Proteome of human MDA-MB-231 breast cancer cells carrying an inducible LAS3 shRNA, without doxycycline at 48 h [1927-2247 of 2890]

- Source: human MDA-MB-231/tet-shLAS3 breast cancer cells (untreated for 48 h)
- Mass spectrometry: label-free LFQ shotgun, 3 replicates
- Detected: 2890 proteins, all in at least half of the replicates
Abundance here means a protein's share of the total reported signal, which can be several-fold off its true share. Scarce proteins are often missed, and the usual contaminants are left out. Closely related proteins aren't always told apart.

1927. PLXNA1 – Plexin-A1	33 ppm, seen in 2 of 3
1928. AGK – Acylglycerol kinase, mitochondrial	33 ppm
1929. NDUFV1 – NADH dehydrogenase [ubiquinone] flavoprotein 1, mitochondrial	33 ppm
1930. RAB34 – Ras-related protein Rab-34	33 ppm
1931. HEATR1 – HEAT repeat-containing protein 1	33 ppm
1932. SEPTIN10 – Septin-10	33 ppm
1933. SMURF2 – E3 ubiquitin-protein ligase SMURF2	33 ppm
1934. PPIH – Peptidyl-prolyl cis-trans isomerase H	33 ppm
1935. MRPS22 – Small ribosomal subunit protein mS22	32 ppm
1936. PNPT1 – Polyribonucleotide nucleotidyltransferase 1, mitochondrial	32 ppm
1937. TBL1XR1 – F-box-like/WD repeat-containing protein TBL1XR1	32 ppm
1938. KIF2C – Kinesin-like protein KIF2C	32 ppm
1939. ATP6V1C1 – V-type proton ATPase subunit C 1	32 ppm
1940. C11orf54 – Ester hydrolase C11orf54	32 ppm
1941. NOSIP – Nitric oxide synthase-interacting protein	32 ppm
1942. SNX12 – Sorting nexin-12	32 ppm
1943. UBP1 – Upstream-binding protein 1	32 ppm, seen in 2 of 3
1944. SRRM1 – Serine/arginine repetitive matrix protein 1	32 ppm
1945. GOLGA2 – Golgin subfamily A member 2	32 ppm
1946. THUMPD1 – THUMP domain-containing protein 1	32 ppm
1947. IPO11 – Importin-11	32 ppm
1948. ACAD9 – Complex I assembly factor ACAD9, mitochondrial	32 ppm
1949. DDX27 – Probable ATP-dependent RNA helicase DDX27	32 ppm
1950. NDUFS2 – NADH dehydrogenase [ubiquinone] iron-sulfur protein 2, mitochondrial	32 ppm
1951. GOLGB1 – Golgin subfamily B member 1	32 ppm
1952. VAMP8 – Vesicle-associated membrane protein 8	32 ppm
1953. GOLIM4 – Golgi integral membrane protein 4	32 ppm
1954. ATP6V0D1 – V-type proton ATPase subunit d 1	32 ppm
1955. FAH – Fumarylacetoacetase	32 ppm
1956. CDC27 – Cell division cycle protein 27 homolog	31 ppm
1957. LSM4 – U6 snRNA-associated Sm-like protein LSm4	31 ppm
1958. PTGR1 – Prostaglandin reductase 1	31 ppm
1959. ARMC6 – Armadillo repeat-containing protein 6	31 ppm
1960. SLC25A10 – Mitochondrial dicarboxylate carrier	31 ppm
1961. CDC73 – Parafibromin	31 ppm
1962. UBQLN2 – Ubiquilin-2	31 ppm
1963. PMVK – Phosphomevalonate kinase	31 ppm
1964. PHC2 – Polyhomeotic-like protein 2	31 ppm
1965. DDX47 – Probable ATP-dependent RNA helicase DDX47	31 ppm
1966. AP3M1 – AP-3 complex subunit mu-1	31 ppm
1967. LUZP1 – Leucine zipper protein 1	31 ppm
1968. UBE2V2 – Ubiquitin-conjugating enzyme E2 variant 2	31 ppm
1969. PIH1D1 – PIH1 domain-containing protein 1	31 ppm
1970. ARAP1 – Arf-GAP with Rho-GAP domain, ANK repeat and PH domain-containing protein 1	31 ppm
1971. TRIO – Triple functional domain protein	31 ppm
1972. NOP10 – H/ACA ribonucleoprotein complex subunit 3	31 ppm
1973. COA4 – Cytochrome c oxidase assembly factor 4 homolog, mitochondrial	31 ppm
1974. TTC9C – Tetratricopeptide repeat protein 9C	30 ppm
1975. KIF23 – Kinesin-like protein KIF23	30 ppm
1976. STXBP2 – Syntaxin-binding protein 2	30 ppm
1977. EIF4EBP1 – Eukaryotic translation initiation factor 4E-binding protein 1	30 ppm
1978. FADD – FAS-associated death domain protein	30 ppm
1979. TRIP6 – Thyroid receptor-interacting protein 6	30 ppm
1980. TBL2 – Transducin beta-like protein 2	30 ppm, seen in 2 of 3
1981. RRP12 – RRP12-like protein	30 ppm
1982. MRPS23 – Small ribosomal subunit protein mS23	30 ppm
1983. DCAF1 – DDB1- and CUL4-associated factor 1	30 ppm, seen in 2 of 3
1984. XPO7 – Exportin-7	30 ppm
1985. UCHL5 – Ubiquitin carboxyl-terminal hydrolase isozyme L5	30 ppm
1986. MBNL1/MBNL2 – Muscleblind-like protein 1	30 ppm
1987. RAD21 – Double-strand-break repair protein rad21 homolog	30 ppm
1988. MSH2 – DNA mismatch repair protein Msh2	30 ppm
1989. TNFRSF10B – Tumor necrosis factor receptor superfamily member 10B	30 ppm
1990. LAMTOR1 – Ragulator complex protein LAMTOR1	30 ppm
1991. DDX50 – ATP-dependent RNA helicase DDX50	30 ppm, seen in 2 of 3
1992. GPX1 – Glutathione peroxidase 1	30 ppm
1993. RNASEH2A – Ribonuclease H2 subunit A	30 ppm
1994. CHLSN – Protein cholesin	30 ppm
1995. DUSP12 – Dual specificity protein phosphatase 12	30 ppm
1996. ZFP91 – E3 ubiquitin-protein ligase ZFP91	29 ppm
1997. SDCBP – Syntenin-1	29 ppm
1998. P4HA1 – Prolyl 4-hydroxylase subunit alpha-1	29 ppm, seen in 2 of 3
1999. CLIC3 – Chloride intracellular channel protein 3	29 ppm, seen in 2 of 3
2000. MESD – LRP chaperone MESD	29 ppm
2001. COMMD3 – COMM domain-containing protein 3	29 ppm, seen in 2 of 3
2002. POLD1 – DNA polymerase delta catalytic subunit	29 ppm
2003. OPA1 – Dynamin-like GTPase OPA1, mitochondrial	29 ppm
2004. CTR9 – RNA polymerase-associated protein CTR9 homolog	29 ppm
2005. ERBIN – Erbin	29 ppm
2006. UBE2O – (E3-independent) E2 ubiquitin-conjugating enzyme	29 ppm
2007. LYPLA2 – Acyl-protein thioesterase 2	29 ppm
2008. DOHH – Deoxyhypusine hydroxylase	29 ppm
2009. TBCE – Tubulin-specific chaperone E	29 ppm
2010. PSMG1 – Proteasome assembly chaperone 1	29 ppm
2011. TIMM50 – Mitochondrial import inner membrane translocase subunit TIM50	29 ppm
2012. IL18 – Interleukin-18	29 ppm
2013. DNAJC13 – DnaJ homolog subfamily C member 13	29 ppm
2014. KIF11 – Kinesin-like protein KIF11	29 ppm
2015. BABAM1 – BRISC and BRCA1-A complex member 1	29 ppm
2016. TCEAL3 – Transcription elongation factor A protein-like 3	29 ppm
2017. TP53BP1 – TP53-binding protein 1	29 ppm
2018. STT3A – Dolichyl-diphosphooligosaccharide--protein glycosyltransferase subunit STT3A	29 ppm
2019. HSPA14 – Heat shock 70 kDa protein 14	29 ppm
2020. M6PR – Cation-dependent mannose-6-phosphate receptor	29 ppm, seen in 2 of 3
2021. NUDT1 – Oxidized purine nucleoside triphosphate hydrolase	29 ppm
2022. SEC24A – Protein transport protein Sec24A	29 ppm
2023. LSM3 – U6 snRNA-associated Sm-like protein LSm3	29 ppm
2024. BRD4 – Bromodomain-containing protein 4	29 ppm
2025. BYSL – Bystin	29 ppm
2026. RANBP9 – Ran-binding protein 9	29 ppm
2027. NIP7 – 60S ribosome subunit biogenesis protein NIP7 homolog	29 ppm
2028. EED – Polycomb protein EED	28 ppm
2029. ADPGK – ADP-dependent glucokinase	28 ppm
2030. MAD2L1 – Mitotic spindle assembly checkpoint protein MAD2A	28 ppm
2031. PPP6R1 – Serine/threonine-protein phosphatase 6 regulatory subunit 1	28 ppm
2032. GNE – Bifunctional UDP-N-acetylglucosamine 2-epimerase/N-acetylmannosamine kinase	28 ppm
2033. GSTM4/GSTM1 – Glutathione S-transferase Mu 4	28 ppm
2034. MMP14 – Matrix metalloproteinase-14	28 ppm
2035. IKBKG – NF-kappa-B essential modulator	28 ppm
2036. PLOD1 – Procollagen-lysine,2-oxoglutarate 5-dioxygenase 1	28 ppm
2037. RBM34 – RNA-binding protein 34	28 ppm
2038. GNA13 – Guanine nucleotide-binding protein subunit alpha-13	28 ppm
2039. CAB39 – Calcium-binding protein 39	28 ppm
2040. ARPC5L – Actin-related protein 2/3 complex subunit 5-like protein	28 ppm
2041. SUCLG2 – Succinate--CoA ligase [GDP-forming] subunit beta, mitochondrial	28 ppm
2042. ZNF512 – Zinc finger protein 512	28 ppm
2043. NIF3L1 – NIF3-like protein 1	28 ppm
2044. SMAD3/SMAD2 – Mothers against decapentaplegic homolog 3	28 ppm
2045. IPO8 – Importin-8	28 ppm
2046. MRS2 – Magnesium transporter MRS2 homolog, mitochondrial	28 ppm, seen in 2 of 3
2047. PMM2 – Phosphomannomutase 2	27 ppm
2048. SLC27A4 – Long-chain fatty acid transport protein 4	27 ppm
2049. ZNF330 – Zinc finger protein 330	27 ppm
2050. PDXDC1/PDXDC2P – Pyridoxal-dependent decarboxylase domain-containing protein 1	27 ppm
2051. PRIM2 – DNA primase large subunit	27 ppm
2052. COX7A2 – Cytochrome c oxidase subunit 7A2, mitochondrial	27 ppm, seen in 2 of 3
2053. LUC7L3 – Luc7-like protein 3	27 ppm
2054. GSK3A – Glycogen synthase kinase-3 alpha	27 ppm
2055. MRPL1 – Large ribosomal subunit protein uL1m	27 ppm
2056. RAB32 – Ras-related protein Rab-32	27 ppm
2057. BST2 – Bone marrow stromal antigen 2	27 ppm, seen in 2 of 3
2058. GFM1 – Elongation factor G, mitochondrial	27 ppm
2059. STRN3 – Striatin-3	27 ppm, seen in 2 of 3
2060. MRPL2 – Large ribosomal subunit protein uL2m	27 ppm
2061. RAB13 – Ras-related protein Rab-13	27 ppm
2062. EPS15L1 – Epidermal growth factor receptor substrate 15-like 1	27 ppm
2063. SORD – Sorbitol dehydrogenase	27 ppm
2064. ARF5 – ADP-ribosylation factor 5	27 ppm
2065. GGCT – Gamma-glutamylcyclotransferase	27 ppm
2066. GRN – Progranulin	27 ppm
2067. RSU1 – Ras suppressor protein 1	27 ppm
2068. DHFR – Dihydrofolate reductase	27 ppm
2069. NOL11 – Nucleolar protein 11	27 ppm
2070. SMCHD1 – Structural maintenance of chromosomes flexible hinge domain-containing protein 1	27 ppm
2071. NUDCD2 – NudC domain-containing protein 2	27 ppm
2072. POLR2A – DNA-directed RNA polymerase II subunit RPB1	27 ppm
2073. DYNC1LI2 – Cytoplasmic dynein 1 light intermediate chain 2	27 ppm
2074. BAIAP2 – BAR/IMD domain-containing adapter protein 2	27 ppm
2075. ATP5MK – ATP synthase F(0) complex subunit k, mitochondrial	27 ppm, seen in 2 of 3
2076. MAP7D3 – MAP7 domain-containing protein 3	27 ppm
2077. NCAPG2 – Condensin-2 complex subunit G2	27 ppm
2078. RBPJ – Recombining binding protein suppressor of hairless	27 ppm
2079. SMNDC1 – Survival of motor neuron-related-splicing factor 30	27 ppm
2080. FNDC3B – Fibronectin type III domain-containing protein 3B	27 ppm
2081. TTC27 – Tetratricopeptide repeat protein 27	27 ppm
2082. ADD1 – Alpha-adducin	27 ppm
2083. UFM1 – Ubiquitin-fold modifier 1	27 ppm
2084. ZNFX1 – NFX1-type zinc finger-containing protein 1	27 ppm
2085. DDAH2 – Putative hydrolase DDAH2	27 ppm
2086. SYNM – Synemin	27 ppm, seen in 2 of 3
2087. SRPRA – Signal recognition particle receptor subunit alpha	26 ppm
2088. IGFBP4 – Insulin-like growth factor-binding protein 4	26 ppm, seen in 2 of 3
2089. APLP2 – Amyloid beta precursor like protein 2	26 ppm
2090. PPWD1 – Peptidylprolyl isomerase domain and WD repeat-containing protein 1	26 ppm
2091. PIP4K2B – Phosphatidylinositol 5-phosphate 4-kinase type-2 beta	26 ppm
2092. UTP6 – U3 small nucleolar RNA-associated protein 6 homolog	26 ppm
2093. ARL6IP1 – ADP-ribosylation factor-like protein 6-interacting protein 1	26 ppm
2094. PRRC1 – Protein PRRC1	26 ppm
2095. LACTB2 – Endoribonuclease LACTB2	26 ppm
2096. PPP2R1B – Serine/threonine-protein phosphatase 2A 65 kDa regulatory subunit A beta isoform	26 ppm
2097. SZRD1 – SUZ RNA-binding domain-containing	26 ppm
2098. RETREG3 – Reticulophagy regulator 3	26 ppm
2099. RPE – Ribulose-phosphate 3-epimerase	26 ppm, seen in 2 of 3
2100. PPP2R5C – Serine/threonine-protein phosphatase 2A 56 kDa regulatory subunit gamma isoform	26 ppm
2101. SPR – Sepiapterin reductase	26 ppm
2102. NT5DC1 – 5'-nucleotidase domain-containing protein 1	26 ppm
2103. RABGAP1 – Rab GTPase-activating protein 1	26 ppm
2104. NDUFA5 – NADH dehydrogenase [ubiquinone] 1 alpha subcomplex subunit 5	26 ppm
2105. RSF1 – Remodeling and spacing factor 1	26 ppm
2106. ZC3H18 – Zinc finger CCCH domain-containing protein 18	26 ppm
2107. CDK11B/CDK11A – Cyclin-dependent kinase 11B	26 ppm
2108. CDC42BPA – Serine/threonine-protein kinase MRCK alpha	26 ppm, seen in 2 of 3
2109. STAG2 – Cohesin subunit SA-2	26 ppm
2110. PGP – Glycerol-3-phosphate phosphatase	26 ppm
2111. HEXB – Beta-hexosaminidase subunit beta	26 ppm
2112. TACC1 – Transforming acidic coiled-coil-containing protein 1	26 ppm
2113. MDC1 – Mediator of DNA damage checkpoint protein 1	26 ppm
2114. MRFAP1 – MORF4 family-associated protein 1	26 ppm
2115. AIFM2 – Ferroptosis suppressor protein 1	26 ppm
2116. OTUD6B – Deubiquitinase OTUD6B	26 ppm
2117. PELO – Protein pelota homolog	26 ppm
2118. ATP13A1 – Endoplasmic reticulum transmembrane helix translocase	26 ppm
2119. ISY1 – Pre-mRNA-splicing factor ISY1 homolog	26 ppm
2120. HIP1R – Huntingtin-interacting protein 1-related protein	26 ppm
2121. PSMB9 – Proteasome subunit beta type-9	26 ppm
2122. MYEF2 – Myelin expression factor 2	26 ppm
2123. PURA – Transcriptional activator protein Pur-alpha	26 ppm
2124. WDR75 – WD repeat-containing protein 75	26 ppm
2125. POLE3 – DNA polymerase epsilon subunit 3	26 ppm
2126. SLC7A1 – High affinity cationic amino acid transporter 1	26 ppm
2127. THBS1 – Thrombospondin-1	26 ppm
2128. DDX24 – ATP-dependent RNA helicase DDX24	26 ppm
2129. DCUN1D1 – DCN1-like protein 1	25 ppm
2130. CTSA – Lysosomal protective protein	25 ppm, seen in 2 of 3
2131. AACS – Acetoacetyl-CoA synthetase	25 ppm
2132. PKN1 – Serine/threonine-protein kinase N1	25 ppm
2133. NPC1 – NPC intracellular cholesterol transporter 1	25 ppm
2134. UBE2D2/UBE2D3 – Ubiquitin-conjugating enzyme E2 D2	25 ppm
2135. NUP188 – Nucleoporin NUP188	25 ppm
2136. IDH2 – Isocitrate dehydrogenase [NADP], mitochondrial	25 ppm
2137. SUCLA2 – Succinate--CoA ligase [ADP-forming] subunit beta, mitochondrial	25 ppm, seen in 2 of 3
2138. CEBPZ – CCAAT/enhancer-binding protein zeta	25 ppm
2139. AFAP1 – Actin filament-associated protein 1	25 ppm
2140. CLIC6 – Chloride intracellular channel protein 6	25 ppm
2141. POLR1C – DNA-directed RNA polymerases I and III subunit RPAC1	25 ppm
2142. POLR2C – DNA-directed RNA polymerase II subunit RPB3	25 ppm
2143. MAPKAPK2 – MAP kinase-activated protein kinase 2	25 ppm
2144. PITPNA – Phosphatidylinositol transfer protein alpha isoform	25 ppm
2145. PSIP1 – PC4 and SFRS1-interacting protein	25 ppm
2146. VTA1 – Vacuolar protein sorting-associated protein VTA1 homolog	25 ppm
2147. UTP15 – U3 small nucleolar RNA-associated protein 15 homolog	25 ppm
2148. AMPD2 – AMP deaminase 2	25 ppm
2149. MRPS7 – Small ribosomal subunit protein uS7m	24 ppm
2150. CENPF – Centromere protein F	24 ppm
2151. SDF4 – 45 kDa calcium-binding protein	24 ppm
2152. AK6 – Adenylate kinase isoenzyme 6	24 ppm
2153. INTS7 – Integrator complex subunit 7	24 ppm
2154. MRPL4 – Large ribosomal subunit protein uL4m	24 ppm
2155. USP10 – Ubiquitin carboxyl-terminal hydrolase 10	24 ppm
2156. MCCC2 – Methylcrotonoyl-CoA carboxylase beta chain, mitochondrial	24 ppm
2157. WAPL – Wings apart-like protein homolog	24 ppm
2158. SLC30A1 – Proton-coupled zinc antiporter SLC30A1	24 ppm
2159. DNAAF5 – Dynein axonemal assembly factor 5	24 ppm
2160. NOC4L – Nucleolar complex protein 4 homolog	24 ppm
2161. MRPL50 – Large ribosomal subunit protein mL50	24 ppm
2162. NUDT2 – Bis(5'-nucleosyl)-tetraphosphatase [asymmetrical]	24 ppm, seen in 2 of 3
2163. PTGES2 – Prostaglandin E synthase 2	24 ppm
2164. DPY30 – Protein dpy-30 homolog	24 ppm
2165. NDUFA9 – NADH dehydrogenase [ubiquinone] 1 alpha subcomplex subunit 9, mitochondrial	24 ppm
2166. GEMIN4 – Gem-associated protein 4	24 ppm
2167. ANAPC7 – Anaphase-promoting complex subunit 7	24 ppm
2168. SUN1 – SUN domain-containing protein 1	24 ppm
2169. UBE3C – Ubiquitin-protein ligase E3C	24 ppm
2170. CLPB – Mitochondrial disaggregase	24 ppm
2171. PPL – Periplakin	24 ppm
2172. AAMP – Angio-associated migratory cell protein	24 ppm
2173. PQBP1 – Polyglutamine-binding protein 1	24 ppm
2174. GTPBP1 – GTP-binding protein 1	24 ppm
2175. CCNB1 – G2/mitotic-specific cyclin-B1	24 ppm
2176. ACAA2 – 3-ketoacyl-CoA thiolase, mitochondrial	23 ppm
2177. CCDC50 – Coiled-coil domain-containing protein 50	23 ppm
2178. PRKACA/PRKACB – cAMP-dependent protein kinase catalytic subunit alpha	23 ppm
2179. ATP6V1E1 – V-type proton ATPase subunit E 1	23 ppm
2180. NDUFA10 – NADH dehydrogenase [ubiquinone] 1 alpha subcomplex subunit 10, mitochondrial	23 ppm
2181. ABR – Active breakpoint cluster region-related protein	23 ppm
2182. NECAP2 – Adaptin ear-binding coat-associated protein 2	23 ppm, seen in 2 of 3
2183. PDCL3 – Phosducin-like protein 3	23 ppm
2184. SLC4A2 – Anion exchange protein 2	23 ppm
2185. CLASP2 – CLIP-associating protein 2	23 ppm
2186. PNKP – Bifunctional polynucleotide phosphatase/kinase	23 ppm
2187. ZNF622 – Cytoplasmic 60S subunit biogenesis factor ZNF622	23 ppm
2188. BICD2 – Protein bicaudal D homolog 2	23 ppm
2189. IDI1 – Isopentenyl-diphosphate Delta-isomerase 1	23 ppm
2190. DR1 – Protein Dr1	23 ppm
2191. COX17 – Cytochrome c oxidase copper chaperone	23 ppm
2192. CKB – Creatine kinase B-type	23 ppm
2193. CBFB – Core-binding factor subunit beta	23 ppm
2194. HMGN2/HMGN3 – Non-histone chromosomal protein HMG-17	23 ppm, seen in 2 of 3
2195. EXOSC5 – Exosome complex component RRP46	23 ppm, seen in 2 of 3
2196. MYO18A – Unconventional myosin-XVIIIa	23 ppm
2197. PDCD11 – Protein RRP5 homolog	23 ppm
2198. SMARCD2/SMARCD3 – SWI/SNF-related matrix-associated actin-dependent regulator of chromatin subfamily D member 2	23 ppm
2199. NR3C1 – Glucocorticoid receptor	23 ppm
2200. XAB2 – Pre-mRNA-splicing factor SYF1	23 ppm
2201. WDR62 – WD repeat-containing protein 62	23 ppm
2202. DNPEP – Aspartyl aminopeptidase	23 ppm
2203. MEA1 – Male-enhanced antigen 1	23 ppm, seen in 2 of 3
2204. UBE3A – Ubiquitin-protein ligase E3A	23 ppm
2205. NDUFB10 – NADH dehydrogenase [ubiquinone] 1 beta subcomplex subunit 10	22 ppm, seen in 2 of 3
2206. TNPO2 – Transportin-2	22 ppm
2207. STAMBPL1 – AMSH-like protease	22 ppm
2208. RNF114 – E3 ubiquitin-protein ligase RNF114	22 ppm
2209. APOBEC3C – DNA dC->dU-editing enzyme APOBEC-3C	22 ppm
2210. ELMOD2 – ELMO domain-containing protein 2	22 ppm
2211. PPP3R1 – Calcineurin subunit B type 1	22 ppm, seen in 2 of 3
2212. SUZ12 – Polycomb protein SUZ12	22 ppm
2213. RRS1 – Ribosome biogenesis regulatory protein homolog	22 ppm
2214. SPTLC2 – Serine palmitoyltransferase 2	22 ppm
2215. ASPM – Abnormal spindle-like microcephaly-associated protein	22 ppm
2216. SNX3 – Sorting nexin-3	22 ppm, seen in 2 of 3
2217. ARFGAP1 – ADP-ribosylation factor GTPase-activating protein 1	22 ppm
2218. GALE – UDP-glucose 4-epimerase	22 ppm
2219. NUDT4B/NUDT4/NUDT11/… – Diphosphoinositol polyphosphate phosphohydrolase NUDT4B	22 ppm
2220. QRICH1 – Transcriptional regulator QRICH1	22 ppm
2221. MAP1S – Microtubule-associated protein 1S	22 ppm
2222. REXO2 – Oligoribonuclease, mitochondrial	22 ppm
2223. SMARCA4 – SWI/SNF-related matrix-associated actin-dependent regulator of chromatin subfamily A member 4	22 ppm
2224. STIM1 – Stromal interaction molecule 1	22 ppm
2225. RPP30 – Ribonuclease P protein subunit p30	22 ppm, seen in 2 of 3
2226. MRPL44 – Large ribosomal subunit protein mL44	22 ppm
2227. PPP1R7 – Protein phosphatase 1 regulatory subunit 7	22 ppm
2228. PPT1 – Palmitoyl-protein thioesterase 1	22 ppm, seen in 2 of 3
2229. ACBD5 – Acyl-CoA-binding domain-containing protein 5	22 ppm, seen in 2 of 3
2230. TXNDC9 – Thioredoxin domain-containing protein 9	22 ppm, seen in 2 of 3
2231. DSG2 – Desmoglein-2	22 ppm
2232. COMMD9 – COMM domain-containing protein 9	22 ppm
2233. PLCG1 – 1-phosphatidylinositol 4,5-bisphosphate phosphodiesterase gamma-1	22 ppm
2234. PPP6C – Serine/threonine-protein phosphatase 6 catalytic subunit	22 ppm
2235. CRNKL1 – Crooked neck-like protein 1	22 ppm, seen in 2 of 3
2236. TRIP12 – E3 ubiquitin-protein ligase TRIP12	22 ppm
2237. DCPS – m7GpppX diphosphatase	22 ppm
2238. AP2S1 – AP-2 complex subunit sigma	21 ppm
2239. NECTIN2 – Nectin-2	21 ppm
2240. NCBP2 – Nuclear cap-binding protein subunit 2	21 ppm, seen in 2 of 3
2241. TK1 – Thymidine kinase, cytosolic	21 ppm
2242. PPP4R2 – Serine/threonine-protein phosphatase 4 regulatory subunit 2	21 ppm
2243. AFG2A – ATPase family gene 2 protein homolog A	21 ppm
2244. LAMC1 – Laminin subunit gamma-1	21 ppm
2245. NELFE – Negative elongation factor E	21 ppm
2246. NPM3 – Nucleoplasmin-3	21 ppm
2247. CDK6 – Cyclin-dependent kinase 6	21 ppm